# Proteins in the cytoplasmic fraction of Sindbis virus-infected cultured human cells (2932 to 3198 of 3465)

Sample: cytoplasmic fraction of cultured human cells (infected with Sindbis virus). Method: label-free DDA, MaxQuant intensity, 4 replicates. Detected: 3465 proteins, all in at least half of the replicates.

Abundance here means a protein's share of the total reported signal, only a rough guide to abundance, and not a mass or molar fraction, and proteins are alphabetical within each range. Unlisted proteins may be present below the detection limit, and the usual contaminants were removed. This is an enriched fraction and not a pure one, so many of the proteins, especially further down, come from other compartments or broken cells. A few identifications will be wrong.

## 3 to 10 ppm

| gene | description | annotated in |
| --- | --- | --- |
| AAMDC | Mth938 domain-containing protein | cytoplasm |
| ACBD5 | Acyl-CoA-binding domain-containing protein 5 | peroxisome |
| ACY1 | Aminoacylase-1 | cytoplasm |
| ADD3 | Gamma-adducin | cytoplasm and cytoskeleton |
| ALCAM | CD166 antigen | cell membrane and cell projection |
| ANAPC10 | Anaphase-promoting complex subunit 10 |  |
| AP3S1 | AP-3 complex subunit sigma-1 | Golgi and cytoplasmic vesicle membrane |
| ARFIP2 | Arfaptin-2 | Golgi |
| ARHGEF12 | Rho guanine nucleotide exchange factor 12 | cytoplasm and membrane |
| ARL2BP | ADP-ribosylation factor-like protein 2-binding protein | cytoplasm and mitochondrion |
| ARL8B | ADP-ribosylation factor-like protein 8B | late endosome membrane and lysosome |
| ASRGL1 | Isoaspartyl peptidase/L-asparaginase | cytoplasm |
| ATAD3B | ATPase family AAA domain-containing protein 3B | mitochondrion |
| ATP6V1F | V-type proton ATPase subunit F | cytoplasmic vesicle and secretory vesicle |
| AVEN | Cell death regulator Aven | endomembrane system |
| B3GAT3 | Galactosylgalactosylxylosylprotein 3-beta-glucuronosyltransferase 3 | Golgi |
| BAK1 | Bcl-2 homologous antagonist/killer | mitochondrion |
| BCKDK | Branched-chain alpha-ketoacid dehydrogenase kinase | mitochondrion |
| BCL7A | B-cell CLL/lymphoma 7 protein family member A |  |
| BICD2 | Protein bicaudal D homolog 2 | Golgi and cytoplasm |
| BOD1L1 | Biorientation of chromosomes in cell division protein 1-like 1 | chromosome |
| BPNT2 | Golgi-resident adenosine 3',5'-bisphosphate 3'-phosphatase | Golgi |
| BPTF | Nucleosome-remodeling factor subunit BPTF | cytoplasm and nucleus |
| C5orf22 | UPF0489 protein C5orf22 |  |
| C9orf78 | Splicing factor C9orf78 | nucleus and chromosome |
| CACTIN | Splicing factor Cactin | nucleus and cytoplasm |
| CAMK1D | Calcium/calmodulin-dependent protein kinase type 1D | cytoplasm and nucleus |
| CCNK | Cyclin-K | nucleus |
| CCNT1 | Cyclin-T1 | nucleus |
| CCZ1/CCZ1B | Vacuolar fusion protein CCZ1 homolog | lysosome |
| CDC123 | Translation initiation factor eIF2 assembly protein | cytoplasm |
| CDC26 | Anaphase-promoting complex subunit CDC26 | nucleus |
| CDC40 | Pre-mRNA-processing factor 17 | nucleus |
| CDC42BPG | Serine/threonine-protein kinase MRCK gamma | cytoplasm |
| CDC45 | Cell division control protein 45 homolog | nucleus and chromosome |
| CDKN2AIP | CDKN2A-interacting protein | nucleus and nucleoplasm |
| CDS2 | Phosphatidate cytidylyltransferase 2 | endoplasmic reticulum |
| CELF2 | CUGBP Elav-like family member 2 | nucleus and cytoplasm |
| CENPH | Centromere protein H | nucleus and chromosome |
| CENPV | Centromere protein V | chromosome and centromere |
| CHD1L | Chromodomain-helicase-DNA-binding protein 1-like | nucleus and chromosome |
| CHEK2 | Serine/threonine-protein kinase Chk2 | nucleus and pml body |
| CKAP2 | Cytoskeleton-associated protein 2 | cytoplasm and cytoskeleton |
| CLGN | Calmegin | endoplasmic reticulum |
| COA7 | Cytochrome c oxidase assembly factor 7 | mitochondrion |
| COG7 | Conserved oligomeric Golgi complex subunit 7 | Golgi |
| COQ6 | Ubiquinone biosynthesis monooxygenase COQ6, mitochondrial | mitochondrion and Golgi |
| CRMP1 | Dihydropyrimidinase-related protein 1 | cytoplasm and cytoskeleton |
| CSNK1D | Casein kinase I isoform delta | cytoplasm and nucleus |
| CTNNB1 | Catenin beta-1 | cytoplasm and nucleus |
| CUSTOS | Protein CUSTOS | nucleus |
| CUX1 | Homeobox protein cut-like 1 | nucleus |
| DAXX | Death domain-associated protein 6 | cytoplasm and nucleus |
| DCAF13 | DDB1- and CUL4-associated factor 13 | nucleus and nucleolus |
| DCTD | Deoxycytidylate deaminase |  |
| DDX55 | ATP-dependent RNA helicase DDX55 | nucleus and nucleoplasm |
| DENND10/DENND10P1 | DENN domain-containing protein 10 | late endosome |
| DHX37 | Probable ATP-dependent RNA helicase DHX37 | nucleus and nucleolus |
| DNAJB12 | DnaJ homolog subfamily B member 12 | endoplasmic reticulum and nucleus |
| DNAJC1 | DnaJ homolog subfamily C member 1 | endoplasmic reticulum and nucleus |
| DNASE2 | Deoxyribonuclease-2-alpha | lysosome |
| DNTTIP2 | Deoxynucleotidyltransferase terminal-interacting protein 2 | nucleus and nucleolus |
| DOHH | Deoxyhypusine hydroxylase |  |
| EEF2K | Eukaryotic elongation factor 2 kinase |  |
| EP300 | Histone acetyltransferase p300 | cytoplasm and nucleus |
| EPS8 | Epidermal growth factor receptor kinase substrate 8 | cytoplasm and cell cortex |
| ERAL1 | GTPase Era, mitochondrial | mitochondrion |
| ERO1B | ERO1-like protein beta | endoplasmic reticulum |
| ETFDH | Electron transfer flavoprotein-ubiquinone oxidoreductase, mitochondrial | mitochondrion |
| EXOC8 | Exocyst complex component 8 | cytoplasm and perinuclear region |
| EXOSC8 | Exosome complex component RRP43 | cytoplasm and nucleus |
| FAM120B | Constitutive coactivator of peroxisome proliferator-activated receptor gamma | nucleus |
| FBXO17 | F-box only protein 17 |  |
| FBXO22 | F-box only protein 22 | cytoplasm and nucleus |
| FOXK2 | Forkhead box protein K2 | nucleus and cytoplasm |
| FSD1 | Fibronectin type III and SPRY domain-containing protein 1 | cytoplasm and cytoskeleton |
| GABPB1 | GA-binding protein subunit beta-1 | nucleus |
| GATC | Glutamyl-tRNA(Gln) amidotransferase subunit C, mitochondrial | mitochondrion |
| GCFC2 | Intron Large complex component GCFC2 | nucleus and nucleoplasm |
| GDPD1 | Lysophospholipase D GDPD1 | cytoplasm and membrane |
| GEMIN7 | Gem-associated protein 7 | nucleus and nucleoplasm |
| GEMIN8 | Gem-associated protein 8 | nucleus and gem |
| GIT2 | ARF GTPase-activating protein GIT2 |  |
| GNAI1 | Guanine nucleotide-binding protein G(i) subunit alpha-1 | nucleus and cytoplasm |
| GNE | Bifunctional UDP-N-acetylglucosamine 2-epimerase/N-acetylmannosamine kinase | cytoplasm and cytosol |
| GOLIM4 | Golgi integral membrane protein 4 | Golgi and endosome membrane |
| GOLM1 | Golgi membrane protein 1 | Golgi |
| GOPC | Golgi-associated PDZ and coiled-coil motif-containing protein | cytoplasm and Golgi |
| GPALPP1 | GPALPP motifs-containing protein 1 |  |
| H2AC21 | Histone H2A type 2-B | nucleus and chromosome |
| HAX1 | HCLS1-associated protein X-1 | mitochondrion and endoplasmic reticulum |
| HERC5 | E3 ISG15--protein ligase HERC5 | cytoplasm and perinuclear region |
| HIKESHI | Protein Hikeshi | cytoplasm and cytosol |
| HMG20A | High mobility group protein 20A | nucleus |
| HPF1 | Histone PARylation factor 1 | chromosome and nucleus |
| HSD17B11 | Estradiol 17-beta-dehydrogenase 11 | endoplasmic reticulum and lipid droplet |
| IKBKB | Inhibitor of nuclear factor kappa-B kinase subunit beta | cytoplasm and nucleus |
| ISCA1 | Iron-sulfur cluster assembly 1 homolog, mitochondrial | mitochondrion |
| ITGA2 | Integrin alpha-2 | membrane |
| ITGA5 | Integrin alpha-5 | cell membrane and cell junction |
| JMY | Junction-mediating and -regulatory protein | nucleus and cytoplasmic vesicle |
| KAT7 | Histone acetyltransferase KAT7 | nucleus and chromosome |
| KATNA1 | Katanin p60 ATPase-containing subunit A1 | cytoplasm and midbody |
| KCTD15 | BTB/POZ domain-containing protein KCTD15 | nucleus |
| KIAA2013 | Uncharacterized protein KIAA2013 | membrane |
| KIF14 | Kinesin-like protein KIF14 | nucleus and cytoplasm |
| KMT2B | Histone-lysine N-methyltransferase 2B | nucleus |
| KRR1 | KRR1 small subunit processome component homolog | nucleus and nucleolus |
| LAMTOR5 | Ragulator complex protein LAMTOR5 | lysosome and cytoplasm |
| LDAH | Lipid droplet-associated hydrolase | lipid droplet and endoplasmic reticulum |
| LEMD2 | LEM domain-containing protein 2 | nucleus and cytoplasm |
| LPCAT2 | Lysophosphatidylcholine acyltransferase 2 | endoplasmic reticulum and Golgi |
| LRRC41 | Leucine-rich repeat-containing protein 41 |  |
| LRRC57 | Leucine-rich repeat-containing protein 57 | membrane |
| LRRFIP2 | Leucine-rich repeat flightless-interacting protein 2 |  |
| LSM1 | U6 snRNA-associated Sm-like protein LSm1 | cytoplasm and p-body |
| LYAR | Cell growth-regulating nucleolar protein | nucleus and nucleolus |
| MAP2K7 | Dual specificity mitogen-activated protein kinase kinase 7 | nucleus and cytoplasm |
| METTL13 | eEF1A lysine and N-terminal methyltransferase | cytoplasm and nucleus |
| MGME1 | Mitochondrial genome maintenance exonuclease 1 | mitochondrion |
| MKLN1 | Muskelin | cytoplasm and cytosol |
| MPG | DNA-3-methyladenine glycosylase | cytoplasm and mitochondrion |
| MPHOSPH6 | M-phase phosphoprotein 6 | nucleus and nucleolus |
| MPZL1 | Myelin protein zero-like protein 1 | membrane |
| MRPL14 | Large ribosomal subunit protein uL14m | mitochondrion |
| MRPL34 | Large ribosomal subunit protein bL34m | mitochondrion |
| MRPS11 | Small ribosomal subunit protein uS11m | mitochondrion |
| MRPS6 | Small ribosomal subunit protein bS6m | mitochondrion |
| MTA3 | Metastasis-associated protein MTA3 | nucleus and cytoplasm |
| MTFP1 | Mitochondrial fission process protein 1 | mitochondrion |
| MYO18A | Unconventional myosin-XVIIIa | Golgi and cytoplasm |
| MYO1D | Unconventional myosin-Id | cytoplasm and perikaryon |
| NAA16 | N-alpha-acetyltransferase 16, NatA auxiliary subunit |  |
| NARS2 | Asparaginyl-tRNA synthetase | mitochondrion |
| NCK1 | SH2/SH3 adapter protein NCK1 | cytoplasm and endoplasmic reticulum |
| NDUFB8 | NADH dehydrogenase [ubiquinone] 1 beta subcomplex subunit 8, mitochondrial | mitochondrion |
| NECTIN2 | Nectin-2 | cell membrane |
| NEDD4L/NEDD4 | E3 ubiquitin-protein ligase NEDD4-like | cytoplasm and Golgi |
| NFYA | Nuclear transcription factor Y subunit alpha | nucleus |
| NFYB | Nuclear transcription factor Y subunit beta | nucleus |
| NHP2 | H/ACA ribonucleoprotein complex subunit 2 | nucleus and nucleolus |
| NR2C2AP | Nuclear receptor 2C2-associated protein | nucleus |
| NSUN4 | 5-cytosine rRNA methyltransferase NSUN4 | mitochondrion |
| NUBP1 | Cytosolic Fe-S cluster assembly factor NUBP1 | cytoplasm and nucleus |
| NUP133 | Nuclear pore complex protein Nup133 | nucleus and nuclear pore complex |
| NUP37 | Nucleoporin Nup37 | chromosome and centromere |
| NUP58 | Nucleoporin p58/p45 | nucleus and nuclear pore complex |
| OSTC | Oligosaccharyltransferase complex subunit OSTC | endoplasmic reticulum and membrane |
| PACSIN3 | Protein kinase C and casein kinase substrate in neurons protein 3 | cytoplasm and cell membrane |
| PALLD | Palladin | cytoplasm and cytoskeleton |
| PALM2AKAP2 | PALM2-AKAP2 fusion protein | apical cell membrane |
| PAXBP1 | PAX3- and PAX7-binding protein 1 | nucleus |
| PDIA5 | Protein disulfide-isomerase A5 | endoplasmic reticulum |
| PEX14 | Peroxisomal membrane protein PEX14 | peroxisome |
| PEX5 | Peroxisomal targeting signal 1 receptor | cytoplasm and cytosol |
| PHKB | Phosphorylase b kinase regulatory subunit beta | cell membrane |
| PI4KB | Phosphatidylinositol 4-kinase beta | endomembrane system and mitochondrion |
| PIK3C3 | Phosphatidylinositol 3-kinase catalytic subunit type 3 | midbody and late endosome |
| PIR | Pirin | nucleus and cytoplasm |
| PLOD2 | Procollagen-lysine,2-oxoglutarate 5-dioxygenase 2 | rough endoplasmic reticulum membrane |
| PNO1 | RNA-binding protein PNO1 | nucleus and nucleolus |
| POGZ | Pogo transposable element with ZNF domain | nucleus and chromosome |
| POLD2 | DNA polymerase delta subunit 2 | nucleus |
| POLE4 | DNA polymerase epsilon subunit 4 | nucleus |
| POLR1G | DNA-directed RNA polymerase I subunit RPA34 | nucleus and nucleolus |
| POLR3E | DNA-directed RNA polymerase III subunit RPC5 | nucleus |
| PPFIBP1 | Liprin-beta-1 | cytoplasm and cell cortex |
| PPIC | Peptidyl-prolyl cis-trans isomerase C | cytoplasm |
| PPIL2 | RING-type E3 ubiquitin-protein ligase PPIL2 | nucleus |
| PPP2R5E | Serine/threonine-protein phosphatase 2A 56 kDa regulatory subunit epsilon isoform | cytoplasm |
| PRKCD | Protein kinase C delta type | cytoplasm and perinuclear region |
| PRUNE1 | Exopolyphosphatase PRUNE1 | cytoplasm and nucleus |
| PTGFRN | Prostaglandin F2 receptor negative regulator | endoplasmic reticulum and Golgi |
| PTPN23 | Tyrosine-protein phosphatase non-receptor type 23 | nucleus and cytoplasm |
| PTPRF | Receptor-type tyrosine-protein phosphatase F | membrane |
| QTRT1 | Queuine tRNA-ribosyltransferase catalytic subunit 1 | cytoplasm and mitochondrion |
| RACGAP1 | Rac GTPase-activating protein 1 | nucleus and cytoplasm |
| RAD18 | E3 ubiquitin-protein ligase RAD18 | nucleus and cytoplasm |
| RAI14 | Ankycorbin | cytoplasm and cytoskeleton |
| RBM15 | RNA-binding protein 15 | nucleus and nucleoplasm |
| RBM34 | RNA-binding protein 34 | nucleus and nucleolus |
| RCL1 | RNA 3'-terminal phosphate cyclase-like protein | nucleus and nucleolus |
| RDH13 | Retinol dehydrogenase 13 | mitochondrion |
| RETREG3 | Reticulophagy regulator 3 | endoplasmic reticulum |
| RFC1 | Replication factor C subunit 1 | nucleus |
| RFK | Riboflavin kinase | cytoplasm |
| RFT1 | Man(5)GlcNAc(2)-PP-dolichol translocation protein RFT1 | endoplasmic reticulum |
| RFTN1 | Raftlin | cell membrane and cytoplasm |
| RIF1 | Telomere-associated protein RIF1 | nucleus and chromosome |
| RIOK2 | Serine/threonine-protein kinase RIO2 | cytoplasm |
| RIOX1 | Ribosomal oxygenase 1 | nucleus and nucleolus |
| RIOX2 | Ribosomal oxygenase 2 | nucleus and nucleolus |
| RPAP1 | RNA polymerase II-associated protein 1 | nucleus |
| RPP25L | Ribonuclease P protein subunit p25-like protein | nucleus |
| RPUSD2 | Pseudouridylate synthase RPUSD2 |  |
| RRAS2/RRAS | Ras-related protein R-Ras2 | cell membrane and Golgi |
| RRP1 | Ribosomal RNA processing protein 1 homolog A | nucleus and nucleolus |
| RRP15 | RRP15-like protein |  |
| RRP8 | Ribosomal RNA-processing protein 8 | nucleus and nucleolus |
| RTF2 | Replication termination factor 2 | chromosome |
| RUFY1/RUFY2/RUFY3 | RUN and FYVE domain-containing protein 1 | early endosome membrane |
| RWDD1 | RWD domain-containing protein 1 |  |
| SAAL1 | Protein SAAL1 | nucleus |
| SARM1 | NAD(+) hydrolase SARM1 | cytoplasm and cell projection |
| SART1 | U4/U6.U5 tri-snRNP-associated protein 1 | nucleus |
| SCML2 | Sex comb on midleg-like protein 2 | nucleus |
| SDAD1 | Protein SDA1 homolog | nucleus and nucleolus |
| SEC24B | Protein transport protein Sec24B | cytoplasmic vesicle and copii-coated vesicle membrane |
| SETD7 | Histone-lysine N-methyltransferase SETD7 | nucleus and chromosome |
| SFSWAP | Splicing factor, suppressor of white-apricot homolog | nucleus |
| SLC25A10 | Mitochondrial dicarboxylate carrier | mitochondrion |
| SMAD2/SMAD3/SMAD9 | Mothers against decapentaplegic homolog 2 | cytoplasm and nucleus |
| SMARCA2 | SWI/SNF-related matrix-associated actin-dependent regulator of chromatin subfamily A member 2 | nucleus |
| SMARCB1 | SWI/SNF-related matrix-associated actin-dependent regulator of chromatin subfamily B member 1 | nucleus |
| SMC1B | Structural maintenance of chromosomes protein 1B | nucleus and chromosome |
| SMG8 | Nonsense-mediated mRNA decay factor SMG8 |  |
| SMPD4 | Sphingomyelin phosphodiesterase 4 | endoplasmic reticulum and Golgi |
| SNAPIN | SNARE-associated protein Snapin | membrane and cytoplasm |
| SNF8 | Vacuolar-sorting protein SNF8 | cytoplasm and endosome membrane |
| SP1 | Transcription factor Sp1 | nucleus and cytoplasm |
| SPATS2L | SPATS2-like protein | cytoplasm and nucleus |
| SPTBN2 | Spectrin beta chain, non-erythrocytic 2 | cytoplasm and cytoskeleton |
| SRBD1 | S1 RNA-binding domain-containing protein 1 |  |
| SRC | Proto-oncogene tyrosine-protein kinase Src | cell membrane and mitochondrion |
| SRSF10 | Serine/arginine-rich splicing factor 10 | nucleus and cytoplasm |
| SSNA1 | Microtubule nucleation factor SSNA1 | nucleus and cytoplasm |
| STAU2 | Double-stranded RNA-binding protein Staufen homolog 2 | cytoplasm and nucleus |
| STEEP1 | STING ER exit protein | cytoplasm and endoplasmic reticulum |
| STK38 | Serine/threonine-protein kinase 38 | nucleus and cytoplasm |
| SUGP1 | SURP and G-patch domain-containing protein 1 | nucleus |
| SUGP2 | SURP and G-patch domain-containing protein 2 | nucleus |
| TAX1BP3 | Tax1-binding protein 3 | cytoplasm and nucleus |
| TBC1D5 | TBC1 domain family member 5 | endosome membrane and cytoplasmic vesicle |
| TBCC | Tubulin-specific chaperone C | cytoplasm |
| TBL2 | Transducin beta-like protein 2 |  |
| TELO2 | Telomere length regulation protein TEL2 homolog | cytoplasm and membrane |
| THOC3 | THO complex subunit 3 | nucleus |
| THOC5 | THO complex subunit 5 | nucleus and cytoplasm |
| THYN1 | Thymocyte nuclear protein 1 | nucleus |
| TIA1 | Cytotoxic granule associated RNA binding protein TIA1 | nucleus and cytoplasm |
| TIMELESS | Protein timeless homolog | nucleus and chromosome |
| TIMM8B | Mitochondrial import inner membrane translocase subunit Tim8 B | mitochondrion |
| TMEM70 | Transmembrane protein 70, mitochondrial | mitochondrion |
| TOX4 | TOX high mobility group box family member 4 | nucleus and chromosome |
| TP53BP2 | Apoptosis-stimulating of p53 protein 2 | cytoplasm and perinuclear region |
| TRIM24 | Transcription intermediary factor 1-alpha | nucleus and cytoplasm |
| TRIM65 | E3 ubiquitin-protein ligase TRIM65 | cytoplasm |
| TRMT61A | tRNA (adenine(58)-N(1))-methyltransferase catalytic subunit TRMT61A | nucleus |
| TTC19 | Tetratricopeptide repeat protein 19, mitochondrial | mitochondrion |
| UBE2Z | Ubiquitin-conjugating enzyme E2 Z | cytoplasm and nucleus |
| URB1 | Nucleolar pre-ribosomal-associated protein 1 | nucleus and nucleolus |
| WASH6P/WASH3P/WASH2P/… | WAS protein family homolog 6 | early endosome membrane and recycling endosome membrane |
| WASL | Actin nucleation-promoting factor WASL | cytoplasm and cytoskeleton |
| WDR18 | WD repeat-containing protein 18 | nucleus and nucleolus |
| WDR55 | WD repeat-containing protein 55 | nucleus and nucleolus |
| WDR62 | WD repeat-containing protein 62 | nucleus and cytoplasm |
| WTAP | Pre-mRNA-splicing regulator WTAP | nucleus and nucleoplasm |
| XPNPEP3 | Xaa-Pro aminopeptidase 3 | mitochondrion and cytoplasm |
| XPO6 | Exportin-6 | nucleus and cytoplasm |
| YIF1A | Protein YIF1A | endoplasmic reticulum and Golgi |
| YLPM1 | YLP motif-containing protein 1 | nucleus |
| ZC3H7B | Zinc finger CCCH domain-containing protein 7B | nucleus |
| ZFP91 | E3 ubiquitin-protein ligase ZFP91 | nucleus |
| ZFYVE16 | Zinc finger FYVE domain-containing protein 16 | cytoplasm and early endosome membrane |
| ZGPAT | Zinc finger CCCH-type with G patch domain-containing protein | nucleus |
| ZMYM4 | Zinc finger MYM-type protein 4 |  |
| ZNF330 | Zinc finger protein 330 | nucleus and nucleolus |